## Mus musculus Nuclear pore complex protein Nup98-Nup96 (Nup98) [Q6PFD9] (entries 1 to 210 of 421)

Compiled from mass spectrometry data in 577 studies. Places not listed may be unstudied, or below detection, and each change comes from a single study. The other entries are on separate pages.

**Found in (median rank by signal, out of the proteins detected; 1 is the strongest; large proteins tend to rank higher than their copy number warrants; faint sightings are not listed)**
* lymph node T cells; no. 250 of 7000 (1 study)
* B16-F10 cells; no. 280 of 7400 (1 study)
* ML-1 cells; no. 310 of 7000 (1 study)
* embryo head; no. 330 of 7400 (1 study)
* activated CD4+ T cells; no. 280 of 4600 (2 studies, 220 to 330)
* colon epithelium (Mus musculus with Citrobacter rodentium); no. 360 of 6300 (1 study)
* Th17 cells; no. 350 of 4600 (2 studies, 280 to 420)
* retinal progenitor cells; no. 390 of 4700 (1 study)
* spermatogonia; no. 440 of 5900 (2 studies, 380 to 500)
* Th2 cells; no. 520 of 7200 (2 studies, 480 to 560)
* spinal cord neural stem cells; no. 450 of 5400 (1 study)
* spinal cord stem cell cultures; no. 430 of 4900 (1 study)
* MH22a cells; no. 500 of 6300 (1 study)
* KP-1 cells; no. 380 of 3600 (1 study)
* spermatocytes; no. 540 of 7000 (1 study)
* blood progenitor cells; no. 590 of 8300 (1 study)
* LLC cells; no. 480 of 5500 (1 study)
* anterior presomitic mesoderm; no. 570 of 7500 (1 study)
* somites; no. 580 of 7500 (1 study)
* fibroblasts; no. 540 of 6400 (2 studies, 480 to 610)
* primary neurons; no. 660 of 9200 (1 study)
* posterior presomitic mesoderm; no. 590 of 7400 (1 study)
* kidney medullary cells; no. 460 of 4200 (1 study)
* E0771 cells; no. 550 of 6000 (1 study)
* naive CD4+ T cells; no. 430 of 3500 (4 studies, 320 to 1100)
* head; no. 560 of 5800 (1 study)
* Y1 cells; no. 430 of 3400 (1 study)
* intestinal crypt (Paneth cell-enriched); no. 250 of 1000 (1 study)
* gastruloids; no. 560 of 5000 (1 study)
* B16 cells; no. 600 of 5600 (1 study)
* N9 microglia; no. 660 of 6300 (1 study)
* 3T3-L1 adipocytes; no. 460 of 3000 (1 study)
* calvarial osteoblasts; no. 590 of 4800 (1 study)
* skin fibroblasts; no. 630 of 5400 (1 study)
* forebrain; no. 750 of 7600 (1 study)
* cytotoxic T cells; no. 720 of 6600 (5 studies, 640 to 890)
* spleen T cells; no. 520 of 3300 (1 study)
* calvaria; no. 610 of 4600 (1 study)
* Paneth cells; no. 620 of 4600 (1 study)
* NSC-34 cells; no. 730 of 6300 (1 study)
* femur; no. 730 of 6200 (1 study)
* Paneth cells (Mus musculus with Salmonella enterica); no. 630 of 4600 (1 study)
* activated B cells; no. 820 of 7800 (2 studies, 740 to 900)
* mIMCD-3 cells; no. 670 of 5100 (2 studies, 470 to 860)
* spleen B cells; no. 740 of 5900 (2 studies, 690 to 780)
* immortalized macrophages; no. 680 of 4900 (1 study)
* dendritic cells; no. 230 of 560 (1 study)
* forearm bone; no. 780 of 6400 (1 study)
* lung fibroblasts; no. 830 of 7100 (1 study)
* primary myoblasts; no. 720 of 5000 (2 studies, 650 to 780)
* KPK cells; no. 620 of 3700 (1 study)
* muscle satellite cells; no. 530 of 2700 (1 study)
* CD4+ T cells; no. 800 of 6100 (9 studies, middle half 560 to 1300)
* spinal cord macrophages; no. 940 of 8400 (1 study)
* T cells; no. 800 of 6100 (3 studies, 270 to 1500)
* embryonic stem cells; no. 730 of 4900 (26 studies, middle half 550 to 1100)
* MutuDC cells; no. 840 of 6400 (1 study)
* intestinal villus; no. 340 of 1000 (1 study)
* pelvis; no. 830 of 6100 (1 study)
* induced regulatory T cells; no. 650 of 3800 (1 study)
* CD8+ T cells; no. 870 of 6500 (15 studies, middle half 700 to 1400)
* naive CD8+ T cells; no. 740 of 4700 (2 studies, 630 to 860)
* glomeruli; no. 1100 of 9700 (1 study)
* LM3 cells; no. 860 of 5800 (1 study)
* liver sinusoidal endothelial cells; no. 920 of 6500 (1 study)
* hepatoma cells; no. 1100 of 8600 (1 study)
* colon epithelial cells; no. 790 of 4700 (5 studies, 430 to 1500)
* neocortex; no. 830 of 5100 (1 study)
* bone marrow pro/pre-B cells; no. 760 of 4200 (1 study)
* activated splenocytes; no. 840 of 5000 (1 study)
* B cells; no. 940 of 6000 (3 studies, 320 to 1000)
* Ba/F3 cells; no. 860 of 4900 (3 studies, 740 to 950)
* hematopoietic stem cells; no. 890 of 5100 (2 studies, 830 to 950)
* AML cells; no. 940 of 5600 (1 study)
* round spermatids; no. 990 of 6100 (2 studies, 720 to 1300)
* CGR8 cells; no. 1000 of 6000 (1 study)
* IMG microglial cells; no. 1200 of 7700 (2 studies, 1000 to 1400)
* cortical astrocytes; no. 1100 of 6500 (1 study)
* neural progenitor cells; no. 930 of 4600 (2 studies, 790 to 1100)
* preCFU-E bone marrow progenitors; no. 930 of 4400 (1 study)
* Neuro-2a cells; no. 1200 of 6900 (3 studies, 520 to 1400)
* neural stem cells; no. 840 of 3600 (4 studies, 450 to 950)
* dorsal root ganglion macrophages; no. 610 of 1900 (1 study)
* ovary; no. 1200 of 6900 (2 studies)
* ileum; no. 1100 of 6100 (1 study)
* dorsal root ganglion; no. 1300 of 7900 (3 studies, 1000 to 1900)
* bone marrow inflammatory monocytes; no. 1200 of 6700 (1 study)
* bone marrow monocytes; no. 930 of 4100 (1 study)
* pericytes; no. 1000 of 5000 (1 study)
* pancreatic epithelial cells; no. 1100 of 5400 (1 study)
* Hoxb8-FL cells; no. 750 of 2600 (1 study)
* hepatocytes; no. 1200 of 6600 (3 studies, 750 to 2100)
* podocytes; no. 1100 of 5500 (2 studies, 910 to 1300)
* forebrain excitatory neurons; no. 1000 of 4700 (1 study)
* CLU177 cells; no. 980 of 4100 (1 study)
* γδT17 cells; no. 1200 of 6100 (1 study)
* MII oocytes; no. 1100 of 5200 (3 studies, 1000 to 1500)
* Hepa 1-6 cells; no. 1200 of 6100 (2 studies, 320 to 2100)
* preMegE bone marrow progenitors; no. 1000 of 4200 (1 study)
* blood myeloid cells; no. 1200 of 6000 (1 study)
* cancer-associated fibroblasts; no. 1200 of 5500 (1 study)
* embryonic fibroblasts; no. 1100 of 4800 (26 studies, middle half 750 to 1400)
* blastocyst; no. 1000 of 4300 (4 studies, 860 to 1300)
* pluripotent stem cells; no. 1300 of 7000 (1 study)
* lung tumor-derived cells; no. 680 of 1800 (1 study)
* intestinal organoids; no. 1100 of 4600 (3 studies, 1000 to 1300)
* T-cell blasts; no. 1000 of 4100 (1 study)
* late 1-cell embryo; no. 1200 of 5200 (2 studies, 920 to 1400)
* lung neutrophils; no. 1000 of 3800 (1 study)
* C2C12 cells; no. 1300 of 6100 (2 studies, 980 to 1600)
* late 2-cell embryo; no. 1200 of 5200 (2 studies, 1000 to 1400)
* MIN6 cells; no. 1300 of 5600 (2 studies, 1100 to 1400)
* BV-2 cells; no. 1300 of 6100 (4 studies, 1200 to 2100)
* cortical neurons (Mus musculus with West Nile virus); no. 1200 of 4800 (1 study)
* distal colon; no. 1300 of 6000 (1 study)
* proximal colon; no. 1300 of 5900 (1 study)
* lineage-negative bone marrow cells; no. 1100 of 4000 (1 study)
* J774A.1 cells; no. 1300 of 5900 (1 study)
* paw skin; no. 1400 of 6900 (2 studies, 1100 to 1700)
* NIH-3T3 cells; no. 1200 of 4900 (7 studies, 700 to 1900)
* cardiac outflow tract; no. 1400 of 6200 (1 study)
* liver endothelial cells; no. 1100 of 4100 (1 study)
* glomerular endothelial cells; no. 1100 of 4000 (1 study)
* microglia; no. 1400 of 6000 (9 studies, middle half 1200 to 1600)
* BMA3.1A7 cells; no. 1300 of 5500 (1 study)
* blood basophils; no. 1100 of 3700 (1 study)
* 4-cell embryo; no. 1100 of 3600 (2 studies, 1000 to 1100)
* embryo; no. 1300 of 5400 (2 studies, 560 to 2100)
* osteoclasts; no. 1100 of 3400 (1 study)
* spleen; no. 1600 of 7000 (10 studies, middle half 1200 to 1900)
* bone marrow-derived dendritic cells; no. 1000 of 2900 (2 studies, 710 to 1300)
* MEF cells; no. 1400 of 5100 (1 study)
* muscle stem cells; no. 1400 of 5900 (2 studies, 910 to 2000)
* thymus; no. 1700 of 7900 (2 studies, 1600 to 1800)
* bone marrow neutrophils; no. 1200 of 4000 (3 studies, 1200 to 1400)
* alveolar type 2 cells; no. 1200 of 3700 (1 study)
* pancreatic cancer cells; no. 1600 of 7100 (1 study)
* Hoxb8 progenitor cells; no. 1300 of 4800 (1 study)
* mast cells; no. 1600 of 6600 (1 study)
* 8-cell embryo; no. 1200 of 3900 (2 studies, 1100 to 1300)
* large intestine; no. 1700 of 7300 (1 study)
* small intestine; no. 1500 of 6000 (2 studies, 1100 to 2000)
* tail tendon; no. 960 of 2300 (1 study)
* bEnd.3 cells; no. 1500 of 5300 (2 studies, 1100 to 1800)
* Pfa1 cells; no. 1300 of 4100 (1 study)
* MPC3 cells; no. 1000 of 2500 (1 study)
* embryonic cerebral cortex; no. 1600 of 6200 (2 studies, 1300 to 1900)
* small cell lung cancer cells; no. 1500 of 5700 (1 study)
* cerebral microvessels; no. 970 of 2300 (1 study)
* natural killer cells; no. 1400 of 4600 (2 studies, 1000 to 1800)
* GT1-7 cells; no. 1300 of 4200 (1 study)
* gastric epithelial cells; no. 1400 of 4400 (1 study)
* Renca cells; no. 630 of 920 (1 study)
* intestinal epithelial cells; no. 1800 of 7300 (1 study)
* pre-B cells; no. 1100 of 3000 (2 studies, 800 to 1500)
* intestinal crypts; no. 1300 of 3800 (2 studies, 1100 to 1500)
* lung tumor; no. 1500 of 5000 (2 studies)
* full-grown oocytes; no. 1300 of 3800 (2 studies, 1100 to 1500)
* NCU10K cells; no. 1300 of 3600 (1 study)
* fetal liver HSPCs; no. 1300 of 3800 (1 study)
* mesangial cells; no. 1300 of 3500 (1 study)
* LSK hematopoietic stem and progenitor cells; no. 830 of 1500 (1 study)
* cortical thymic epithelial cells; no. 1200 of 2900 (1 study)
* intestinal smooth muscle; no. 670 of 960 (1 study)
* marginal zone B cells; no. 1500 of 4900 (1 study)
* splenic marginal zone B cells; no. 1500 of 4900 (1 study)
* back skin; no. 1300 of 3600 (1 study)
* small intestine epithelium; no. 1400 of 4200 (2 studies)
* immortalized bone marrow-derived macrophages; no. 1500 of 4400 (5 studies, 790 to 1700)
* hematopoietic progenitor cells; no. 1800 of 6600 (1 study)
* visceral adipose tissue; no. 1800 of 6300 (2 studies, 1600 to 1900)
* neural retina; no. 1800 of 6200 (2 studies, 1400 to 2100)
* cortical GFP-negative cells; no. 1400 of 3900 (2 studies, 1200 to 1600)
* diaphragm; no. 1800 of 6100 (1 study)
* morula; no. 1500 of 4300 (2 studies, 1100 to 1800)
* tenocytes; no. 1800 of 6200 (1 study)
* EpH4 cells; no. 970 of 1800 (1 study)
* lymph node fibroblastic reticular cells; no. 1200 of 2800 (1 study)
* bone marrow-derived dendritic cells (Mus musculus with Murine coronavirus); no. 1200 of 2600 (1 study)
* splenic CD4+ T cells; no. 950 of 1700 (1 study)
* gonadal adipose tissue; no. 1900 of 6400 (1 study)
* type II pneumocytes; no. 940 of 1600 (1 study)
* preosteoclasts; no. 1700 of 5600 (1 study)
* testis; no. 1800 of 5900 (7 studies, 500 to 1900)
* subcutaneous white adipose tissue; no. 2000 of 7100 (2 studies, 1800 to 2100)
* bone marrow; no. 1600 of 4400 (4 studies, 1100 to 2800)
* RAW264.7 cells; no. 1700 of 5100 (4 studies, 1300 to 1900)
* AML12 cells; no. 1500 of 4100 (3 studies, 1300 to 2400)
* peritoneal mast cells; no. 1600 of 4700 (1 study)
* neuroblastoma tumor; no. 2200 of 8200 (2 studies, 1800 to 2500)
* bone marrow-derived macrophages; no. 1800 of 5600 (10 studies, middle half 1200 to 2200)
* subcutaneous adipose tissue; no. 1900 of 6200 (2 studies, 1600 to 2200)
* splenic red pulp macrophages; no. 2000 of 6400 (1 study)
* lung adenocarcinoma cells; no. 1800 of 5500 (1 study)
* nucleus pulposus; no. 1600 of 4300 (1 study)
* lung; no. 2000 of 6300 (14 studies, middle half 1600 to 2500)
* peritoneal exudate cells; no. 1700 of 4700 (1 study)
* 2-cell embryo; no. 1200 of 2200 (1 study)
* synovial fluid cells; no. 1400 of 3100 (1 study)
* macrophages; no. 1900 of 5500 (2 studies, 1600 to 2100)
* astrocytes; no. 2100 of 6800 (2 studies, 1800 to 2400)
* cortical neurons; no. 2000 of 6000 (5 studies, 920 to 2700)
* Hoxb8-derived neutrophils; no. 1600 of 3900 (1 study)
* mammary tumor cells; no. 1300 of 2800 (2 studies, 830 to 1800)
* soleus muscle; no. 1800 of 5000 (3 studies, 1700 to 3000)
* sperm; no. 1700 of 4200 (3 studies, 1500 to 1700)
* 1-cell embryo; no. 1300 of 2500 (1 study)
* colon (Mus musculus with Citrobacter rodentium); no. 1800 of 4700 (1 study)
* brain endothelial cells; no. 1700 of 4300 (5 studies, 1200 to 1900)
* pancreas; no. 2300 of 7400 (2 studies)